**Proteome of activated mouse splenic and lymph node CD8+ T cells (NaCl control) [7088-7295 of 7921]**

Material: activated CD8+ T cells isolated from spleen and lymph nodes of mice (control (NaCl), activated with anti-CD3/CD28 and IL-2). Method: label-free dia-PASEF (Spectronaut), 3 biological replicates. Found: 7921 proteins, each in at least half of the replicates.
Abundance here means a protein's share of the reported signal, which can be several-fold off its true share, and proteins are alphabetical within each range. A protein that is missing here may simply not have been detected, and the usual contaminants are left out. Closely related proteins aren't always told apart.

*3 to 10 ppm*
- 4933434E20Rik Protein C1orf43 homolog
- Abcb9 ABC-type oligopeptide transporter ABCB9
- Acbd5 Acyl-CoA-binding domain-containing protein 5
- Afg1l AFG1-like ATPase
- Afmid Kynurenine formamidase
- Ahi1 Jouberin
- Aldh5a1 Succinate-semialdehyde dehydrogenase, mitochondrial
- Als2cl ALS2 C-terminal-like protein
- Anapc11 Anaphase-promoting complex subunit 11
- Ano10 Anoctamin-10
- Apc Adenomatous polyposis coli protein
- Apobec2 C->U-editing enzyme APOBEC-2
- Arhgap35 Rho GTPase-activating protein 35
- Arhgef39 Rho guanine nucleotide exchange factor 39
- Armcx2 Arm_2 domain-containing protein
- Atf3 Cyclic AMP-dependent transcription factor ATF-3
- Atp6v0c V-type proton ATPase 16 kDa proteolipid subunit c
- Atp8b2 Phospholipid-transporting ATPase ID
- B4gat1 Beta-1,4-glucuronyltransferase 1
- Bbip1 BBSome-interacting protein 1
- Bckdhb 2-oxoisovalerate dehydrogenase subunit beta, mitochondrial
- Bfar RIKEN cDNA 3110001I22 gene
- Bod1 Biorientation of chromosomes in cell division protein 1
- Brca2 Breast cancer type 2 susceptibility protein homolog
- Brwd1 Bromodomain and WD repeat-containing protein 1
- Btbd1 BTB/POZ domain-containing protein 1
- C2cd2l Phospholipid transfer protein C2CD2L
- Ca13 Carbonic anhydrase 13
- Camkmt Calmodulin-lysine N-methyltransferase
- Camlg Guided entry of tail-anchored proteins factor CAMLG
- Card19 Caspase recruitment domain-containing protein 19
- Cbx2 Chromobox protein homolog 2
- Ccdc28b Coiled-coil domain-containing protein 28B
- Ccdc61 Centrosomal protein CCDC61
- Ccdc90b Coiled-coil domain-containing protein 90B, mitochondrial
- Cenpi Centromere protein I
- Cep76 Centrosomal protein of 76 kDa
- Chd9 Chromodomain-helicase-DNA-binding protein 9
- Cir1 Corepressor interacting with RBPJ 1
- Ckmt1 Creatine kinase U-type, mitochondrial
- Clcn4 H(+)/Cl(-) exchange transporter 4
- Cnnm2 Metal transporter CNNM2
- Crocc Rootletin
- Dcaf11 DDB1- and CUL4-associated factor 11
- Dcaf6 DDB1- and CUL4-associated factor 6
- Dclre1c Protein artemis
- Dcun1d4 DCN1-like protein 4
- Dgke Diacylglycerol kinase epsilon
- Dhx32 Putative pre-mRNA-splicing factor ATP-dependent RNA helicase DHX32
- Dlg2 Discs large MAGUK scaffold protein 2 gamma
- Dmwd Dystrophia myotonica WD repeat-containing protein
- Dock4 Dedicator of cytokinesis protein 4
- Dusp9 Dual specificity protein phosphatase
- Dzip3 E3 ubiquitin-protein ligase DZIP3
- Echdc2 Enoyl-CoA hydratase domain-containing protein 2, mitochondrial
- Ell2 RNA polymerase II elongation factor ELL2
- Emc10 ER membrane protein complex subunit 10
- Endod1 Endonuclease domain-containing 1 protein
- Entr1 Endosome-associated-trafficking regulator 1
- Eomes Eomesodermin homolog
- Epop Elongin BC and Polycomb repressive complex 2-associated protein
- Fam117a Protein FAM117A
- Fam241a Uncharacterized protein FAM241A
- Fbxl8 F-box/LRR-repeat protein 8
- Fbxo2 F-box only protein 2
- Fech Ferrochelatase, mitochondrial
- Fem1al/Fem1aa Protein fem-1 homolog A-like
- Foxn2 Forkhead box N2
- Fsd1l FSD1-like protein
- Fuca2 Plasma alpha-L-fucosidase
- Galnt12 Polypeptide N-acetylgalactosaminyltransferase 12
- Gm45208 PRA1 family protein
- Golga1 Golgin subfamily A member 1
- Gpatch2 G patch domain-containing protein 2
- Gstp3 Glutathione S-transferase
- Hemk1 MTRF1L release factor glutamine methyltransferase
- Hint3 Adenosine 5'-monophosphoramidase HINT3
- Hipk1 Homeodomain-interacting protein kinase 1
- Hspg2 Basement membrane-specific heparan sulfate proteoglycan core protein
- Idua Alpha-L-iduronidase
- Ift80 Intraflagellar transport protein 80 homolog
- Il21r Fibronectin type-III domain-containing protein
- Il4r Interleukin-4 receptor subunit alpha
- Ippk Inositol-pentakisphosphate 2-kinase
- Irak1bp1 Interleukin-1 receptor-associated kinase 1-binding protein 1
- Irf6 Interferon regulatory factor 6
- Itgb3bp Centromere protein R
- Jakmip1 Janus kinase and microtubule-interacting protein 1
- Kat6a Histone acetyltransferase KAT6A
- Kdm4a Lysine-specific demethylase 4A
- Kif13a Kinesin-like protein KIF13A
- Klhdc10 Kelch domain-containing protein 10
- Klhl15 Kelch-like protein 15
- Klhl20 Kelch-like protein 20
- Klk1 Kallikrein-1
- Lats1 Serine/threonine-protein kinase LATS1
- Llgl1 Lethal(2) giant larvae protein homolog 1
- Lrp6 Low-density lipoprotein receptor-related protein 6
- Man2a2 Alpha-mannosidase 2x
- Map2 Microtubule-associated protein 2
- Map3k11 Mitogen-activated protein kinase kinase kinase 11
- Marchf7 E3 ubiquitin-protein ligase MARCHF7
- Mettl22 Methyltransferase-like protein 22
- Mfsd6 Major facilitator superfamily domain-containing protein 6
- Mgrn1 E3 ubiquitin-protein ligase MGRN1
- Mief1 Mitochondrial dynamics protein MID51
- Mknk2 MAP kinase-interacting serine/threonine-protein kinase 2
- Mphosph9 M-phase phosphoprotein 9
- Mpnd MPN domain-containing protein
- Mroh1 Maestro heat-like repeat-containing protein family member 1
- Mrpl33 Large ribosomal subunit protein bL33m
- Mtfp1 Mitochondrial fission process protein 1
- Mtrf1 Peptide chain release factor 1, mitochondrial
- Mutyh Adenine DNA glycosylase
- N4bp1 NEDD4-binding protein 1
- N4bp2l1 NEDD4-binding protein 2-like 1
- Nemp1 Nuclear envelope integral membrane protein 1
- Neurl4 Neuralized-like protein 4
- Nfix Nuclear factor 1
- Optn Optineurin
- Otulinl Inactive ubiquitin thioesterase OTULINL
- P4ha2 Prolyl 4-hydroxylase subunit alpha-2
- Palb2 Partner and localizer of BRCA2
- Paxx Protein PAXX
- Pcmtd1 Protein-L-isoaspartate O-methyltransferase domain-containing protein 1
- Pde4dip Myomegalin
- Pdgfb Platelet-derived growth factor subunit B
- Pdia5 Protein disulfide-isomerase A5
- Pex2 Peroxin-2
- Pex7 Peroxisomal targeting signal 2 receptor
- Phka2 Phosphorylase b kinase regulatory subunit alpha, liver isoform
- Pi4k2b Phosphatidylinositol 4-kinase type 2-beta
- Piezo1 Piezo-type mechanosensitive ion channel component 1
- Pik3ap1 Phosphoinositide 3-kinase adapter protein 1
- Pik3r2 Phosphatidylinositol 3-kinase regulatory subunit beta
- Plk4 Serine/threonine-protein kinase PLK4
- Polg2 DNA polymerase subunit gamma-2
- Prkar2b cAMP-dependent protein kinase type II-beta regulatory subunit
- Prkdc DNA-dependent protein kinase catalytic subunit
- Prpf40b Pre-mRNA-processing factor 40 homolog B
- Psen1 Presenilin-1
- Ptk2 Focal adhesion kinase 1
- Q3UUX7 Uncharacterized protein C4orf46 homolog
- Rab28 Ras-related protein Rab-28
- Rab3d Ras-related protein Rab-3D
- Rad54l DNA repair and recombination protein RAD54-like
- Rara Retinoic acid receptor alpha
- Rbks Ribokinase
- Rbm18 Probable RNA-binding protein 18
- Rbm41 RNA-binding protein 41
- Rell1 RELT-like protein 1
- Rexo1 RNA exonuclease 1 homolog
- Rhbdd1 Rhomboid-related protein 4
- Rnf146 E3 ubiquitin-protein ligase RNF146
- Rnf216 E3 ubiquitin-protein ligase RNF216
- Rnf5 E3 ubiquitin-protein ligase RNF5
- Rundc3b RUN domain-containing protein 3B
- Scamp1 Secretory carrier-associated membrane protein 1
- Sdcbp2 Syntenin-2
- Sele E-selectin
- Serpina3g/Serpina3f Serine protease inhibitor A3G
- Setdb2 Histone-lysine N-methyltransferase SETDB2
- Sipa1l1 Signal-induced proliferation-associated 1-like protein 1
- Slc23a2 Solute carrier family 23 member 2
- Slc25a14 Brain mitochondrial carrier protein 1
- Slc25a19 Mitochondrial thiamine pyrophosphate carrier
- Slc9a1 Sodium/hydrogen exchanger 1
- Smtn Smoothelin
- Snapc1 snRNA-activating protein complex subunit 1
- Snrk SNF-related serine/threonine-protein kinase
- Snx16 Sorting nexin-16
- Sos2 Son of sevenless homolog 2
- Ssh1 Protein phosphatase Slingshot homolog 1
- Stard10 START domain-containing protein 10
- Stau2 Double-stranded RNA-binding protein Staufen homolog 2
- Stil SCL-interrupting locus protein homolog
- Sytl1 Synaptotagmin-like protein 1
- Tanc2 Protein TANC2
- Tbc1d12 TBC1 domain family member 12
- Tgfbr1 TGF-beta receptor type-1
- Thnsl2 Threonine synthase-like 2
- Tmem175 Endosomal/lysosomal proton channel TMEM175
- Tmem245 Transmembrane protein 245
- Tmem38b Trimeric intracellular cation channel type B
- Tpcn1 Two pore calcium channel protein 1
- Tpgs1 Tubulin polyglutamylase complex subunit 1
- Trio Triple functional domain protein
- Tspyl2 Testis-specific Y-encoded-like protein 2
- Uba7 Ubiquitin-like modifier-activating enzyme 7
- Ubxn8 UBX domain-containing protein 8
- Usp30 Ubiquitin carboxyl-terminal hydrolase 30
- Vezt Vezatin
- Zbed3 Zinc finger BED domain-containing protein 3
- Zbtb25 Zinc finger and BTB domain-containing 25
- Zcchc3 Zinc finger CCHC domain-containing protein 3
- Zdhhc6 Palmitoyltransferase ZDHHC6
- Zfp101 Zinc finger protein
- Zfp512b Zinc finger protein 512B
- Zfp65 Zinc finger protein 65
- Zfp7 Zinc finger protein 7
- Zfp869 Uncharacterized protein
- Zkscan1 Zinc finger protein with KRAB and SCAN domains 1
- Zmat1 Zinc finger matrin-type protein 1
- Znf263 Zinc finger protein 263
- Znf496 Zinc finger protein 496
- Znf518a Zinc finger protein 518A
- Znf692 Zinc finger protein 692
- Zscan21 Zinc finger and SCAN domain-containing protein 21